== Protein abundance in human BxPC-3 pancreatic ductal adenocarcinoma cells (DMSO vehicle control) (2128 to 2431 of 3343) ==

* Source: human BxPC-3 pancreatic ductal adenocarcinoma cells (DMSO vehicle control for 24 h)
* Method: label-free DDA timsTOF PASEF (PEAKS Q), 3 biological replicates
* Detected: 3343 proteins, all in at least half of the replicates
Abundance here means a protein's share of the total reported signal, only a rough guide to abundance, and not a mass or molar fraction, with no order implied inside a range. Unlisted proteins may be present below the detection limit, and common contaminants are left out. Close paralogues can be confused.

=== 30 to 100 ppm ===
symbol	protein
AAAS	Aladin
AACS	Acetoacetyl-CoA synthetase
ACADSB	Short/branched chain specific acyl-CoA dehydrogenase, mitochondrial
AHCYL1	S-adenosylhomocysteine hydrolase-like protein 1
ALAD	Delta-aminolevulinic acid dehydratase
ANAPC2	Anaphase-promoting complex subunit 2
APOOL	MICOS complex subunit MIC27
ATP6V1C1	V-type proton ATPase subunit C 1
ATXN10	Ataxin-10
BAG2	BAG family molecular chaperone regulator 2
CASTOR2	Cytosolic arginine sensor for mTORC1 subunit 2
CCDC12	Coiled-coil domain-containing protein 12
CCNK	Cyclin-K
CHCHD3	MICOS complex subunit MIC19
CLPTM1L	Lipid scramblase CLPTM1L
COQ9	Ubiquinone biosynthesis protein COQ9, mitochondrial
CPD	Carboxypeptidase D
CRLF3	Cytokine receptor-like factor 3
DBN1	Drebrin
DCAF7	DDB1- and CUL4-associated factor 7
DCUN1D1	DCN1-like protein 1
DDX27	Probable ATP-dependent RNA helicase DDX27
DHRS7	Dehydrogenase/reductase SDR family member 7
DHX30	ATP-dependent RNA helicase DHX30
DIAPH2	Protein diaphanous homolog 2
DNAJB4	DnaJ homolog subfamily B member 4
DNAJC10	DnaJ homolog subfamily C member 10
DNAJC25	DnaJ homolog subfamily C member 25
DUSP3	Dual specificity protein phosphatase 3
DYNLL1	Dynein light chain 1, cytoplasmic
EIF2D	Eukaryotic translation initiation factor 2D
EMC2	ER membrane protein complex subunit 2
ENDOD1	Endonuclease domain-containing 1 protein
EPS15	Epidermal growth factor receptor substrate 15
ERAP1	Endoplasmic reticulum aminopeptidase 1
ERCC6L	DNA excision repair protein ERCC-6-like
F3	Tissue factor
FAU	Ubiquitin-like FUBI-ribosomal protein eS30 fusion protein
FZD6	Frizzled-6
GGCT	Gamma-glutamylcyclotransferase
GHITM	Growth hormone-inducible transmembrane protein
GNA11	Guanine nucleotide-binding protein subunit alpha-11
GSTZ1	Maleylacetoacetate isomerase
GTF3C1	General transcription factor 3C polypeptide 1
GTPBP1	GTP-binding protein 1
GUK1	Guanylate kinase
HEATR3	HEAT repeat-containing protein 3
HINT2	Adenosine 5'-monophosphoramidase HINT2
HNRNPR	Heterogeneous nuclear ribonucleoprotein R
HSPA14	Heat shock 70 kDa protein 14
IFIT5	Interferon-induced protein with tetratricopeptide repeats 5
IGF2BP3	Insulin-like growth factor 2 mRNA-binding protein 3
INTS14	Integrator complex subunit 14
INTS5	Integrator complex subunit 5
KIF23	Kinesin-like protein KIF23
LACTB	Serine beta-lactamase-like protein LACTB, mitochondrial
LARP4	La-related protein 4
LBR	Delta(14)-sterol reductase LBR
LSM8	U6 snRNA-associated Sm-like protein LSm8
LZIC	Protein LZIC
MAN2A1	Alpha-mannosidase 2
MAPK3	Mitogen-activated protein kinase 3
MIA2	Melanoma inhibitory activity protein 2
MPDU1	Mannose-P-dolichol utilization defect 1 protein
MRPL19	Large ribosomal subunit protein bL19m
MRPL27	Large ribosomal subunit protein bL27m
MRPS25	Small ribosomal subunit protein mS25
MRPS30	Large ribosomal subunit protein mL65
MRPS34	Small ribosomal subunit protein mS34
NCDN	Neurochondrin
NDC80	Kinetochore protein NDC80 homolog
NDUFS2	NADH dehydrogenase [ubiquinone] iron-sulfur protein 2, mitochondrial
NEDD4	E3 ubiquitin-protein ligase NEDD4
NELFCD	Negative elongation factor C/D
NOC4L	Nucleolar complex protein 4 homolog
NUDCD3	NudC domain-containing protein 3
NUP50	Nuclear pore complex protein Nup50
ODR4	Protein odr-4 homolog
ORC2	Origin recognition complex subunit 2
PAPSS1	Bifunctional 3'-phosphoadenosine 5'-phosphosulfate synthase 1
PARN	Poly(A)-specific ribonuclease PARN
PCK2	Phosphoenolpyruvate carboxykinase [GTP], mitochondrial
PEDS1	Plasmanylethanolamine desaturase 1
PEX11B	Peroxisomal membrane protein 11B
PITHD1	PITH domain-containing protein 1
PKN2	Serine/threonine-protein kinase N2
PKP1	Plakophilin-1
PLBD1	Phospholipase B-like 1
PLEKHG3	Pleckstrin homology domain-containing family G member 3
POLR1A	DNA-directed RNA polymerase I subunit RPA1
POP1	Ribonucleases P/MRP protein subunit POP1
PPP1R13L	RelA-associated inhibitor
QRICH1	Transcriptional regulator QRICH1
RAB2A	Ras-related protein Rab-2A
RAB9A	Ras-related protein Rab-9A
RAE1	mRNA export factor RAE1
RALBP1	RalA-binding protein 1
REXO4	RNA exonuclease 4
RIOK1	Serine/threonine-protein kinase RIO1
RIPK1	Receptor-interacting serine/threonine-protein kinase 1
RNF40	E3 ubiquitin-protein ligase BRE1B
RPP38	Ribonuclease P protein subunit p38
RUFY1	RUN and FYVE domain-containing protein 1
SEC22B	Vesicle-trafficking protein SEC22b
SHTN1	Shootin-1
SNX9	Sorting nexin-9
SPG7	Mitochondrial inner membrane m-AAA protease component paraplegin
SRSF5	Serine/arginine-rich splicing factor 5
STAT2	Signal transducer and activator of transcription 2
STK26	Serine/threonine-protein kinase 26
SUMO2	Small ubiquitin-related modifier 2
SUPT6H	Transcription elongation factor SPT6
TACO1	Translational activator of cytochrome c oxidase 1
TAX1BP3	Tax1-binding protein 3
TBC1D15	TBC1 domain family member 15
TERF2IP	Telomeric repeat-binding factor 2-interacting protein 1
TMEM106B	Transmembrane protein 106B
TMX3	Protein disulfide-isomerase TMX3
TOR1AIP1	Torsin-1A-interacting protein 1
TP53RK	EKC/KEOPS complex subunit TP53RK
TRA2A	Transformer-2 protein homolog alpha
TUBGCP4	Gamma-tubulin complex component 4
UBE2Q1	Ubiquitin-conjugating enzyme E2 Q1
UGT8	2-hydroxyacylsphingosine 1-beta-galactosyltransferase
USP39	Ubiquitin carboxyl-terminal hydrolase 39
UTP18	U3 small nucleolar RNA-associated protein 18 homolog
VWA8	von Willebrand factor A domain-containing protein 8
WAPL	Wings apart-like protein homolog
WASL	Actin nucleation-promoting factor WASL
WDR18	WD repeat-containing protein 18
WDR44	WD repeat-containing protein 44
YME1L1	ATP-dependent zinc metalloprotease YME1L1
ZC3H18	Zinc finger CCCH domain-containing protein 18
ZNF598	E3 ubiquitin-protein ligase ZNF598
ZNF787	Zinc finger protein 787

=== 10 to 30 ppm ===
symbol	name
AATF	Protein AATF
ACSL1	Long-chain-fatty-acid--CoA ligase 1
ADPRS	ADP-ribosylhydrolase ARH3
AIG1	Androgen-induced gene 1 protein
ALDH4A1	Delta-1-pyrroline-5-carboxylate dehydrogenase, mitochondrial
ANAPC1	Anaphase-promoting complex subunit 1
ANXA10	Annexin A10
AP1M2	AP-1 complex subunit mu-2
AP2S1	AP-2 complex subunit sigma
ARFGAP1	ADP-ribosylation factor GTPase-activating protein 1
ARFGEF1	Brefeldin A-inhibited guanine nucleotide-exchange protein 1
ARL2BP	ADP-ribosylation factor-like protein 2-binding protein
ARMC8	Armadillo repeat-containing protein 8
ATG9A	Autophagy-related protein 9A
ATP1B1	Sodium/potassium-transporting ATPase subunit beta-1
ATP5PF	ATP synthase peripheral stalk subunit F6, mitochondrial
ATP6V0A2	V-type proton ATPase 116 kDa subunit a 2
BABAM1	BRISC and BRCA1-A complex member 1
BCAR1	Breast cancer anti-estrogen resistance protein 1
BID	BH3-interacting domain death agonist
BRCC3	Lys-63-specific deubiquitinase BRCC36
BRK1	Protein BRICK1
BTAF1	TATA-binding protein-associated factor 172
BUD31	Protein BUD31 homolog
BYSL	Bystin
C8orf82	UPF0598 protein C8orf82
CARS2	Probable cysteine--tRNA ligase, mitochondrial
CD109	CD109 antigen
CERS6	Ceramide synthase 6
CHD2	Chromodomain-helicase-DNA-binding protein 2
CMAS	N-acylneuraminate cytidylyltransferase
CMTR1	Cap-specific mRNA (nucleoside-2'-O-)-methyltransferase 1
COMMD9	COMM domain-containing protein 9
CPS1	Carbamoyl-phosphate synthase [ammonia], mitochondrial
CTSH	Pro-cathepsin H
CTSL	Procathepsin L
CTSZ	Cathepsin Z
DDRGK1	DDRGK domain-containing protein 1
DDX24	ATP-dependent RNA helicase DDX24
DDX54	ATP-dependent RNA helicase DDX54
DHX57	Putative ATP-dependent RNA helicase DHX57
DRAP1	Dr1-associated corepressor
E4F1	Transcription factor E4F1
EHMT1	Histone-lysine N-methyltransferase EHMT1
EIF2B2	Translation initiation factor eIF2B subunit beta
EIF2B3	Translation initiation factor eIF2B subunit gamma
ELMOD2	ELMO domain-containing protein 2
EPB41L2	Band 4.1-like protein 2
ERLEC1	Endoplasmic reticulum lectin 1
ETHE1	Persulfide dioxygenase ETHE1, mitochondrial
EXOC6B	Exocyst complex component 6B
EXOSC9	Exosome complex component RRP45
EYA3	Protein phosphatase EYA3
FAHD2A	Oxaloacetate tautomerase FAHD2A, mitochondrial
FAM91A1	Protein FAM91A1
FDFT1	Squalene synthase
FERMT2	Fermitin family homolog 2
FKBP9	Peptidyl-prolyl cis-trans isomerase FKBP9
FNDC3B	Fibronectin type III domain-containing protein 3B
FPGS	Folylpolyglutamate synthase, mitochondrial
GABPA	GA-binding protein alpha chain
GDA	Guanine deaminase
GET4	Golgi to ER traffic protein 4 homolog
GOLM1	Golgi membrane protein 1
GPKOW	G-patch domain and KOW motifs-containing protein
GSDME	Gasdermin-E
H2AC21	Histone H2A type 2-B
HACD2	Very-long-chain (3R)-3-hydroxyacyl-CoA dehydratase 2
HECTD1	E3 ubiquitin-protein ligase HECTD1
HLTF	Helicase-like transcription factor
ITFG1	T-cell immunomodulatory protein
ITGAV	Integrin alpha-V
JUNB	Transcription factor JunB
KIF2C	Kinesin-like protein KIF2C
KRR1	KRR1 small subunit processome component homolog
LAGE3	EKC/KEOPS complex subunit LAGE3
LPP	Lipoma-preferred partner
LRRC8C	Volume-regulated anion channel subunit LRRC8C
LRWD1	Leucine-rich repeat and WD repeat-containing protein 1
MAPK14	Mitogen-activated protein kinase 14
MARK2	Serine/threonine-protein kinase MARK2
MAZ	Myc-associated zinc finger protein
MBD3	Methyl-CpG-binding domain protein 3
MBOAT7	Membrane-bound acylglycerophosphatidylinositol O-acyltransferase MBOAT7
MCCC1	Methylcrotonoyl-CoA carboxylase subunit alpha, mitochondrial
MED23	Mediator of RNA polymerase II transcription subunit 23
MLKL	Mixed lineage kinase domain-like protein
MON2	Protein MON2 homolog
MRI1	Methylthioribose-1-phosphate isomerase
MYO1E	Unconventional myosin-Ie
NAGK	N-acetyl-D-glucosamine kinase
NCAPG2	Condensin-2 complex subunit G2
NDE1	Nuclear distribution protein nudE homolog 1
NDUFA9	NADH dehydrogenase [ubiquinone] 1 alpha subcomplex subunit 9, mitochondrial
NELFB	Negative elongation factor B
NIFK	MKI67 FHA domain-interacting nucleolar phosphoprotein
NPC1	NPC intracellular cholesterol transporter 1
NPTN	Neuroplastin
NQO2	Ribosyldihydronicotinamide dehydrogenase [quinone]
NR3C1	Glucocorticoid receptor
NUBPL	Iron-sulfur cluster transfer protein NUBPL
OTUD4	OTU domain-containing protein 4
PAK2	Serine/threonine-protein kinase PAK 2
PALLD	Palladin
PALM2AKAP2	PALM2-AKAP2 fusion protein
PARP14	Protein mono-ADP-ribosyltransferase PARP14
PATL1	Protein PAT1 homolog 1
PBXIP1	Pre-B-cell leukemia transcription factor-interacting protein 1
PDE12	2',5'-phosphodiesterase 12
PERP	p53 apoptosis effector related to PMP-22
PES1	Pescadillo homolog
PEX19	Peroxisomal biogenesis factor 19
PHAX	Phosphorylated adapter RNA export protein
PHKB	Phosphorylase b kinase regulatory subunit beta
PIGK	GPI-anchor transamidase
PNKP	Bifunctional polynucleotide phosphatase/kinase
POLD1	DNA polymerase delta catalytic subunit
POLR1B	DNA-directed RNA polymerase I subunit RPA2
PQBP1	Polyglutamine-binding protein 1
PRIM2	DNA primase large subunit
PRMT3	Protein arginine N-methyltransferase 3
PRPSAP1	Phosphoribosyl pyrophosphate synthase-associated protein 1
PTCD3	Small ribosomal subunit protein mS39
PUS1	Pseudouridylate synthase 1 homolog
RAB38	Ras-related protein Rab-38
RAB5C	Ras-related protein Rab-5C
RABL6	Rab-like protein 6
RALA	Ras-related protein Ral-A
RB1	Retinoblastoma-associated protein
RCN2	Reticulocalbin-2
RPL22	Large ribosomal subunit protein eL22
RPL24	Large ribosomal subunit protein eL24
RPS6KA3	Ribosomal protein S6 kinase alpha-3
RRAS	Ras-related protein R-Ras
RRP7A	Ribosomal RNA-processing protein 7 homolog A
SCAF11	Protein SCAF11
SCLY	Selenocysteine lyase
SCYL1	N-terminal kinase-like protein
SEC13	Protein SEC13 homolog
SETD7	Histone-lysine N-methyltransferase SETD7
SFXN1	Sideroflexin-1
SLC12A2	Solute carrier family 12 member 2
SLC25A12	Electrogenic aspartate/glutamate antiporter SLC25A12, mitochondrial
SLTM	SAFB-like transcription modulator
SMAD2	Mothers against decapentaplegic homolog 2
SRC	Proto-oncogene tyrosine-protein kinase Src
SRP9	Signal recognition particle 9 kDa protein
SRSF9	Serine/arginine-rich splicing factor 9
STAMBP	STAM-binding protein
STX12	Syntaxin-12
SUCLG2	Succinate--CoA ligase [GDP-forming] subunit beta, mitochondrial
SYNJ2BP	Synaptojanin-2-binding protein
TEP1	Telomerase protein component 1
TK1	Thymidine kinase, cytosolic
TPD52	Tumor protein D52
TRAF2	TNF receptor-associated factor 2
TRMT6	tRNA (adenine(58)-N(1))-methyltransferase non-catalytic subunit TRM6
TTC1	Tetratricopeptide repeat protein 1
TTI2	TELO2-interacting protein 2
TYMP	Thymidine phosphorylase
UBA5	Ubiquitin-like modifier-activating enzyme 5
UBXN1	UBX domain-containing protein 1
UBXN7	UBX domain-containing protein 7
UTP15	U3 small nucleolar RNA-associated protein 15 homolog
VANGL1	Vang-like protein 1
VBP1	Prefoldin subunit 3
WASHC5	WASH complex subunit 5
XAB2	Pre-mRNA-splicing factor SYF1
ZC3H14	Zinc finger CCCH domain-containing protein 14